## Mycbp (c-Myc-binding protein), Mus musculus

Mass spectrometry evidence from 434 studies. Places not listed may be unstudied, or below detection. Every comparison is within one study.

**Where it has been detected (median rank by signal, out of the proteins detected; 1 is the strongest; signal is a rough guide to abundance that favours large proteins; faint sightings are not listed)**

• mini-oocytes	rank 170 of 6000 (1 study)
• round spermatids	rank 550 of 6100 (2 studies, 420 to 680)
• full-grown oocytes	rank 460 of 3200 (2 studies, 380 to 540)
• oocytes	rank 390 of 2000 (5 studies, 300 to 1100)
• spermatocytes	rank 810 of 7000 (1 study)
• renal proximal tubule cells	rank 480 of 2000 (1 study)
• pancreatic cancer organoids	rank 750 of 5100 (1 study)
• Hepa 1-6 cells	rank 900 of 6100 (2 studies, 480 to 1300)
• testis	rank 910 of 5900 (7 studies, 580 to 3500)
• spermatogonia	rank 920 of 5900 (2 studies, 630 to 1200)
• astrocytes	rank 1000 of 6200 (1 study)
• oocytes and preimplantation embryos	rank 660 of 2600 (1 study)
• peritoneal macrophages	rank 1100 of 6800 (1 study)
• femur	rank 1100 of 6200 (1 study)
• Hoxb8 progenitor cells	rank 980 of 4800 (1 study)
• intestine	rank 1300 of 7600 (3 studies, 840 to 3100)
• large intestine	rank 1300 of 7300 (1 study)
• MII oocytes	rank 1100 of 5200 (3 studies, 990 to 2700)
• pancreatic cancer cells	rank 1400 of 7100 (1 study)
• type II pneumocytes	rank 670 of 1600 (1 study)
• pancreas	rank 1400 of 7400 (2 studies, 1300 to 1600)
• mast cells	rank 1400 of 6600 (1 study)
• gonadal adipose tissue	rank 1400 of 6400 (1 study)
• immortalized bone marrow-derived macrophages	rank 1200 of 4400 (5 studies, 1100 to 2300)
• NIH-3T3 cells	rank 1300 of 4900 (5 studies, 940 to 2500)
• T cells	rank 1600 of 7400 (1 study)
• intestinal crypts	rank 1100 of 3800 (2 studies, 500 to 1700)
• epididymal white adipose tissue	rank 1500 of 6200 (3 studies, 1400 to 2500)
• heart endothelial cells	rank 530 of 820 (1 study)
• sperm	rank 1200 of 4200 (3 studies, 910 to 1500)
• forearm bone	rank 1500 of 6400 (1 study)
• Hoxb8-derived neutrophils	rank 1200 of 3900 (1 study)
• brain endothelial cells	rank 1300 of 4900 (4 studies, 1300 to 1600)
• pancreatic islets	rank 1500 of 5900 (3 studies, 1200 to 1500)
• embryo	rank 1400 of 5400 (2 studies, 950 to 1900)
• muscle-tendon junction	rank 1100 of 3400 (1 study)
• lung fibroblasts	rank 1600 of 7100 (1 study)
• pre-B cells	rank 1100 of 3000 (2 studies, 830 to 1300)
• pelvis	rank 1500 of 6100 (1 study)
• mammary tumor cells	rank 1000 of 2700 (1 study)
• Paneth cells	rank 1400 of 4600 (1 study)
• Th17 cells	rank 1400 of 4600 (2 studies, 1200 to 1600)
• BMA3.1A7 cells	rank 1500 of 5500 (1 study)
• blastocyst	rank 1400 of 4400 (3 studies, 1100 to 2100)
• reticulocytes	rank 1000 of 2500 (1 study)
• spleen	rank 1800 of 7500 (9 studies, middle half 1700 to 2600)
• skeletal muscle	rank 1300 of 3800 (7 studies, 1100 to 2100)
• C2C12 myotubes	rank 1300 of 3800 (3 studies, 960 to 1800)
• small cell lung cancer cells	rank 1600 of 5700 (1 study)
• pancreatic beta cells	rank 1100 of 2700 (2 studies, 440 to 1800)
• lung	rank 1700 of 6300 (15 studies, middle half 1500 to 2500)
• Ba/F3 cells	rank 1500 of 4900 (3 studies, 960 to 1900)
• hematopoietic progenitor cells	rank 1800 of 6600 (1 study)
• granulosa cells	rank 1200 of 3200 (1 study)
• small intestine	rank 1700 of 6000 (2 studies, 1400 to 2000)
• Hoxb8-derived macrophages	rank 1600 of 5100 (2 studies)
• pluripotent stem cells	rank 1800 of 7000 (1 study)
• stomach	rank 1900 of 7700 (3 studies, 1600 to 2100)
• bone marrow pro/pre-B cells	rank 1400 of 4200 (1 study)
• hepatocytes	rank 1800 of 6600 (3 studies, 340 to 4800)
• colon epithelium (Mus musculus with Citrobacter rodentium)	rank 1800 of 6300 (1 study)
• Paneth cells (Mus musculus with Salmonella enterica)	rank 1600 of 4600 (1 study)
• LSK hematopoietic stem and progenitor cells	rank 900 of 1500 (1 study)
• CD8+ T cells	rank 1900 of 6600 (9 studies, middle half 1700 to 2000)
• calvarial osteoblasts	rank 1600 of 4800 (1 study)
• right ventricle	rank 1700 of 4900 (3 studies, 1600 to 1700)
• forebrain	rank 2100 of 7600 (1 study)
• glomerulus	rank 1900 of 6200 (4 studies, 1600 to 2000)
• metaphase II oocytes	rank 1000 of 1600 (1 study)
• brown adipose tissue	rank 1900 of 6000 (5 studies, 1600 to 5300)
• quadriceps muscle	rank 1600 of 4200 (2 studies, 1200 to 2000)
• microglia	rank 1900 of 6000 (7 studies, 1200 to 2700)
• colon	rank 1700 of 4800 (7 studies, 1100 to 2400)
• morula	rank 1600 of 4300 (2 studies, 1200 to 2100)
• thymus	rank 2200 of 7800 (3 studies, 1900 to 2700)
• tendon	rank 1500 of 3600 (1 study)
• lung adenocarcinoma cells	rank 1900 of 5500 (1 study)
• Th2 cells	rank 2200 of 7200 (1 study)
• blood progenitor cells	rank 2300 of 8300 (1 study)
• muscle stem cells	rank 2000 of 5900 (2 studies, 1800 to 2100)
• bone marrow	rank 2000 of 6200 (3 studies, 1600 to 3400)
• glomeruli	rank 2600 of 9700 (1 study)
• back skin	rank 1600 of 3600 (1 study)
• primary myoblasts	rank 1800 of 5000 (2 studies, 1700 to 2000)
• hepatoma cells	rank 2400 of 8600 (1 study)
• kidney glomerulus	rank 2500 of 8800 (1 study)
• jejunum	rank 2200 of 6700 (2 studies, 2100 to 2300)
• left atrium	rank 2000 of 5500 (1 study)
• embryonic stem cells	rank 1900 of 4900 (23 studies, middle half 1300 to 2600)
• pericytes	rank 1900 of 5000 (1 study)
• heart left ventricle	rank 1800 of 4200 (1 study)
• intestinal epithelial cells	rank 2300 of 7300 (1 study)
• heart	rank 1900 of 4600 (19 studies, middle half 1500 to 2000)
• kidney	rank 2100 of 5800 (16 studies, middle half 1800 to 2400)
• liver	rank 2000 of 5100 (64 studies, middle half 1500 to 2600)
• bone marrow-derived macrophages	rank 2200 of 6300 (6 studies, 1300 to 4300)
• embryonic fibroblasts	rank 2200 of 6400 (16 studies, middle half 1700 to 2700)
• pancreatic epithelial cells	rank 2000 of 5400 (1 study)
• gastruloids	rank 2000 of 5000 (1 study)
• cytotoxic T cells	rank 2300 of 6600 (5 studies, 1700 to 2400)
• muscle	rank 1700 of 3500 (2 studies, 1400 to 1900)
• saliva	rank 1500 of 2700 (1 study)
• subcutaneous white adipose tissue	rank 2400 of 7100 (2 studies, 1600 to 3200)
• olfactory bulb	rank 2100 of 5200 (2 studies, 260 to 3900)
• preMegE bone marrow progenitors	rank 1900 of 4200 (1 study)
• cecum	rank 1900 of 4200 (1 study)
• prostate	rank 1600 of 3100 (2 studies, 1500 to 1700)
• mIMCD-3 cells	rank 2100 of 5100 (2 studies, 1100 to 3000)
• colon epithelial cells	rank 2200 of 5800 (4 studies, 1500 to 2200)
• BV-2 cells	rank 2300 of 6200 (3 studies, 1800 to 3100)
• gastrocnemius muscle	rank 2000 of 4700 (2 studies, 1900 to 2100)
• sublingual gland	rank 1800 of 3900 (1 study)
• lens	rank 1700 of 3200 (1 study)
• submandibular gland	rank 1900 of 3900 (1 study)
• soleus muscle	rank 1800 of 3800 (2 studies, 1200 to 2500)
• gonadal white adipocytes	rank 2700 of 7600 (1 study)
• osteoclasts	rank 1800 of 3400 (1 study)
• muscle satellite cells	rank 1600 of 2700 (1 study)
• right atrium	rank 2300 of 5500 (1 study)
• ovary	rank 2600 of 6900 (2 studies, 2200 to 3000)
• splenic red pulp macrophages	rank 2500 of 6400 (1 study)
• E0771 cells	rank 2400 of 6000 (1 study)
• preCFU-E bone marrow progenitors	rank 2100 of 4400 (1 study)
• liver-recruited macrophages	rank 2200 of 4600 (1 study)
• left ventricle	rank 2200 of 4900 (4 studies, 1600 to 3000)
• CD4+ T cells	rank 2500 of 5900 (4 studies, 1200 to 2700)
• peritoneal exudate cells	rank 2200 of 4700 (1 study)
• AML12 cells	rank 2100 of 4100 (3 studies, 1700 to 2500)
• fetal liver HSPCs	rank 2000 of 3800 (1 study)
• aorta	rank 2300 of 4800 (1 study)
• kidney medullary cells	rank 2100 of 4200 (1 study)
• heart infarct border zone	rank 1800 of 2900 (1 study)
• γδT17 cells	rank 2600 of 6100 (1 study)
• RAW264.7 cells	rank 2400 of 5100 (4 studies, 1200 to 3200)
• 1-cell embryo	rank 1700 of 2500 (1 study)
• cortex	rank 2800 of 6700 (1 study)
• KPK cells	rank 2100 of 3700 (1 study)
• head	rank 2600 of 5800 (1 study)
• forepaw	rank 2000 of 3500 (1 study)
• AML cells	rank 2600 of 5600 (1 study)
• Y1 cells	rank 2000 of 3400 (1 study)
• intestinal organoids	rank 2400 of 4600 (3 studies, 1600 to 2400)
• hippocampal CA pyramidal cell layer	rank 2200 of 3800 (1 study)
• cultured hippocampal neurons	rank 2400 of 4400 (1 study)
• activated splenocytes	rank 2500 of 5000 (1 study)
• diaphragm	rank 2800 of 6100 (1 study)
• lung tumor	rank 2400 of 4400 (1 study)
• cerebellum	rank 2900 of 6300 (4 studies, 2400 to 3900)
• cerebral cortex	rank 3000 of 6900 (4 studies, 2200 to 4900)
• late 1-cell embryo	rank 2700 of 5200 (2 studies, 1900 to 3500)
• peritoneal mast cells	rank 2500 of 4700 (1 study)
• cardiac outflow tract	rank 3000 of 6200 (1 study)
• dorsal root ganglion	rank 3400 of 7900 (3 studies, 1500 to 4000)
• activated B cells	rank 3400 of 7800 (2 studies, 2600 to 4100)
• spleen T cells	rank 2200 of 3300 (1 study)
• bEnd.3 cells	rank 2800 of 5300 (2 studies, 2300 to 3300)
• bone marrow monocytes	rank 2500 of 4100 (1 study)
• iKras PDAC cells	rank 2800 of 5100 (1 study)
• spinal cord stem cell cultures	rank 3400 of 7700 (1 study)
• dentate gyrus granule cell layer	rank 2400 of 3700 (1 study)
• calvaria	rank 2600 of 4600 (1 study)
• retina	rank 2600 of 4500 (5 studies, 2000 to 4400)
• liver sinusoidal endothelial cells	rank 3200 of 6500 (1 study)
• somites	rank 3500 of 7500 (1 study)
• neural stem cells	rank 2600 of 4000 (3 studies, 840 to 3600)
• macrophages	rank 3000 of 5500 (2 studies, 2800 to 3100)
• alveolar type 2 cells	rank 2500 of 3700 (1 study)
• proximal colon	rank 3100 of 5900 (1 study)
• spinal cord	rank 2900 of 5200 (2 studies, 2200 to 3600)
• LM3 cells	rank 3100 of 5800 (1 study)
• KP-1 cells	rank 2400 of 3600 (1 study)
• neocortex	rank 2900 of 5100 (1 study)
• kidney tubules	rank 3200 of 6100 (2 studies, 2900 to 3500)
• MutuDC cells	rank 3300 of 6400 (1 study)
• embryo head	rank 3600 of 7400 (1 study)
• brain	rank 3400 of 6600 (19 studies, middle half 3000 to 3700)
• spleen B cells	rank 3200 of 5900 (2 studies, 2300 to 4100)
• hippocampus	rank 3100 of 5500 (9 studies, middle half 2800 to 3700)
• distal colon	rank 3300 of 6000 (1 study)
• ileum	rank 3400 of 6100 (1 study)
• MIN6 cells	rank 3300 of 5600 (2 studies, 1700 to 4800)
• anterior presomitic mesoderm	rank 3800 of 7500 (1 study)
• GT1-7 cells	rank 2800 of 4200 (1 study)
• posterior presomitic mesoderm	rank 3800 of 7400 (1 study)
• prefrontal cortex	rank 3400 of 5600 (2 studies)
• cortical neurons	rank 3600 of 6500 (4 studies, 2500 to 4800)
• J774A.1 cells	rank 3600 of 5900 (1 study)
• striatum	rank 3800 of 6100 (4 studies, 3000 to 5200)
• fibroblasts	rank 3900 of 6400 (2 studies, 2600 to 5200)
• adipose tissue	rank 4100 of 6500 (1 study)
• CGR8 cells	rank 4100 of 6000 (1 study)
• B cells	rank 4400 of 6800 (2 studies, 3800 to 4900)
• hypothalamus	rank 4500 of 7100 (2 studies, 4500 to 4600)
• cultured microglia	rank 4500 of 7000 (1 study)
• thalamus	rank 5100 of 8800 (1 study)
• B16-F10 cells	rank 4800 of 7400 (1 study)
• spinal cord macrophages	rank 5600 of 8400 (1 study)
• hippocampal neurons	rank 5500 of 8000 (1 study)

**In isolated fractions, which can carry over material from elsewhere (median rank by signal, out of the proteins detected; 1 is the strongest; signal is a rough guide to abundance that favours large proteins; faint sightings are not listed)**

• kidney, nuclear extract	rank 570 of 7200 (1 study)
• mesothelial cells, cytosol	rank 760 of 4200 (1 study)
• liver, nuclear extract	rank 940 of 6500 (1 study)
• small intestinal epithelial cells, cytosol	rank 880 of 4900 (1 study)
• J774 macrophages, light membranes	rank 710 of 3100 (1 study)
• liver, nucleus	rank 680 of 2800 (1 study)
• RAW264.7 cells, phagosomes	rank 700 of 2800 (1 study)
• primary hepatocytes, culture medium	rank 720 of 2900 (1 study)
• lung, nuclear extract	rank 1200 of 7400 (1 study)
• small intestinal epithelial cells, membranes	rank 1100 of 6400 (1 study)
• stem cells, chromatin	rank 1200 of 4300 (1 study)
• bone marrow, cytoplasm	rank 1800 of 7300 (1 study)
• mesothelial cells, membranes	rank 1600 of 6000 (1 study)
• embryonic stem cells, nucleus	rank 2000 of 6700 (1 study)

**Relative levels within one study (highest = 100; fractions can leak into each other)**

• spleen 100, thymus 81, lung 44
• MII oocytes 100, late 2-cell embryo 48, blastocyst 45, morula 41, down to 8-cell embryo 18
• BV-2 cells 100, microglia 67, cultured microglia 16
• kidney 100, liver 96, brain 47
• kidney 100, heart 74, liver 73, large intestine 59, down to spleen 7
• fractions of neural stem cells: cytosol 100, whole 62, nucleus 35
• fractions of 4T1 cells: 2800 g pellet 100, large extracellular vesicles 64, small extracellular vesicles 24, blebbisomes 17

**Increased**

• primary B cells from mouse lymph nodes | activated vs naive | 1.9× (n=3)
• B cells purified from lymph nodes of adult C57BL/6 mice | anti-IgM + anti-CD40 (40 h) vs naive | 1.7× (n=3)
• B cells purified from lymph nodes of adult C57BL/6 mice | anti-IgM + anti-CD40 + IL-4 (40 h) vs naive | 1.7× (n=3)
• cultured early preimplantation embryos of mice | cycloheximide (9 h) vs untreated (9 h) | 2.7× (n=2)
• immortalized mouse embryonic fibroblasts | Clpp knockout plus Lonp1 knockdown vs control | 1.5× (n=3)
• mouse embryonic stem cells (E14TG2a) differentiated towards epiblast-like cells | 48 h of epiblast-like cell induction vs untreated | 1.9× (n=4)
• mouse embryonic stem cells (E14TG2a) differentiated towards epiblast-like cells | 72 h of epiblast-like cell induction vs untreated | 2.3× (n=4)
• epiblast-like cells differentiated for 48 h from mouse J1 embryonic stem cells vs naive mouse J1 embryonic stem cells cultured in 2i/LIF | epiblast-like cells (48 h differentiation) vs naive embryonic stem cells, both wild type | 1.8× (n=3)
• immortalized mouse macrophages (wild type) | LPS (6 h) vs untreated | 3.6× (n=3)
• immortalized mouse macrophages (wild type) | LPS (24 h) vs untreated | 4.2× (n=3)
• immortalized mouse macrophages with CRISPR MARCKS knockout | LPS (6 h) vs untreated, in MARCKS knockout cells | 43× (n=3)
• immortalized mouse macrophages with CRISPR MARCKS knockout | LPS (24 h) vs untreated, in MARCKS knockout cells | 38× (n=3)
• intestinal epithelial cells isolated from the colon of mice | wild-type Citrobacter rodentium infection vs uninfected | 1.4× (n=2)
• livers of adult female mice after 24 h fasting | hepatocyte Tsc1 knockout with RagA GTP vs wild type | 1.5× (n=4)
• mouse MH22a hepatoma cells | tirapazamine-resistant subline (kept in 5 µM tirapazamine) vs parental line | 1.4× (n=3)
• oocyte-like cells (mini-oocytes) induced in culture from mouse embryonic stem cells vs fully grown oocytes collected from ovaries of mice | 4F mini-oocytes (day 21) vs in vivo fully grown oocytes | 1.7× (n=3)
• oocyte-like cells (mini-oocytes) induced in culture from mouse embryonic stem cells vs fully grown oocytes collected from ovaries of mice | 8F mini-oocytes (day 21) vs in vivo fully grown oocytes | 1.6× (n=3)
• mouse oocytes and preimplantation embryos | morula vs 8-cell embryo | 1.9× (n=3)
• naive CD4+ T cells purified from spleens of mice | 24 h activation with anti-CD3/CD28 vs resting, young mice | 2.3× (n=3)
• sorted male germ cells from mouse testis | zygotene vs leptotene spermatocytes | 1.7× (n=3)
• sorted male germ cells from mouse testis | early diplotene vs late pachytene spermatocytes | 2× (n=3)
• subcutaneous white adipose tissue of male C57BL/6J mice | cold (5 °C) vs thermoneutral (30 °C), 3 weeks | 1.9× (n=5)
• superior mesenteric artery of 14-week-old mice | smooth muscle-specific LRP1 knockout vs wild type | quantified only in LRP1 knockout (n=4)

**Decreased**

• B cells purified from lymph nodes of adult C57BL/6 mice | anti-CD40 (40 h) vs naive | 6.1× (n=3)
• blastocysts from C57BL/6J female x PWK/PhJ male mice, cultured in vitro from 8-cell embryos vs full-grown oocytes of C57BL/6J female mice | blastocyst vs full-grown oocyte | 1.8× (n=2)
• membrane fraction of bone marrow cells from INR leukemic mice co-cultured with bone marrow endothelial cells | Compound 27 Elovl1 inhibitor (7 days) vs vehicle | 2× (n=3)
• primary CD4+ T cells from mice transduced with an empty vector | CD3/CD28 activation for 24 h vs non-stimulated, empty vector | 1.7× (n=4)
• CD8+ T cells from wild-type mice | CD3/CD28 stimulation for 48 h vs not stimulated, Foxk1 knockout | 1.9× (n=4)
• cultured early preimplantation embryos of mice | untreated culture for 12 h vs 0 h | 2× (n=2)
• Slc33a1 knockout KPK mouse lung cancer cells | Slc33a1 knockout with empty vector vs Slc33a1 cDNA add-back | 1.4× (n=3)
• mouse oocytes and preimplantation embryos | late 1-cell embryo vs MII oocyte | 1.9× (n=3)
• mouse embryonic fibroblast (MEF) cells | osmotic stress (sucrose 450 mosm/L, 24 h) vs control medium, both mock transfected | 1.8× (n=5)
• neural stem cells differentiated in culture from mouse E14 embryonic stem cells | Mettl9 knockout vs wild type | 1.6× (n=3)
• mouse NIH-3T3 fibroblasts | valinomycin vs vehicle | quantified only in DMSO control (n=3)
• oocytes isolated from mouse ovaries | postnatal day 15 vs day 10 | 1.8× (n=6)
• primary hepatocytes isolated from liver of adult male C57BL/6NTac mice and 2D-cultured vs liver of adult male C57BL/6NTac mice | 24 h 2D culture of primary hepatocytes vs whole liver | 3.2× (n=8)
• phagosomes isolated from RAW264.7 mouse macrophages | IFN-γ activation vs resting | 4.1× (n=3)
• right ventricle of male C57BL/6J mice | old (20 months) vs young (3 months) | 3× (n=5)
• testes of adult mice | Mov10l1 conditional knockout vs littermate control | 2× (n=5)

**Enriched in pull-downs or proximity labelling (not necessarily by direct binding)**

• anti-HA pull-downs from mouse B3 pre-B cells | HA-IKZF1 wild-type pull-down vs control cells pull-down | quantified only in IKZF1 wild type (n=3)
• anti-FLAG pull-downs from Eif4a2-knockout mouse embryonic stem cells | FLAG-Eif4a2 isoform 1 pull-down vs empty FLAG vector | quantified only in Eif4a2 iso1 (n=3)
• anti-KLF5 and control IgG immunoprecipitations from mouse E14 embryonic stem cells | KLF5 antibody pull-down vs IgG control | quantified only in ESC KLF5 (n=3)
• streptavidin pull-downs of APEX2-biotinylated proteins from the striatum of adult mice with Anxa1-Cre-targeted dopamine axons | Anxa1-Cre APEX2 pull-down vs Cre-negative control, Lrrk2 G2019S vehicle | 8× (n=3)

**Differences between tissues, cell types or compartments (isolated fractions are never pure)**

• Mus musculus | isolated brain endothelial cells vs full brain tissue | 3.8× higher (n=4)
• Mus musculus | dorsal spinal cord vs dorsal root ganglia | 3× lower (n=6)
• Mus musculus | kidney vs brain | 2.1× higher (n=2)
• Mus musculus nuclear extract | kidney vs liver, ZT4 | 2× higher (n=3)
• Mus musculus | liver vs brain | 2× higher (n=2)
• mouse neural stem cells | nucleus vs whole cell input | 1.7× lower (n=4)
• mouse neural stem cells | nucleus vs cytosol | 2.7× lower (n=4)
• Mus musculus | pDC vs cDC2 | 5.1× higher (n=4)
• heart tissue of mice | right atrium vs right ventricle | 1.8× lower (n=3)